# NCU06404 – GTP-binding protein in Neurospora crassa

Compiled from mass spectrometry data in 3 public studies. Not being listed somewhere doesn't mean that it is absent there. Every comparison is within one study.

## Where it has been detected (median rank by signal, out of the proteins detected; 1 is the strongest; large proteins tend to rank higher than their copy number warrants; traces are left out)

* cultured cells — rank 1400 of 3200 (2 studies, 1000 to 1700)
* mycelium — rank 1500 of 3600 (1 study)
* conidia — rank 1700 of 3600 (1 study)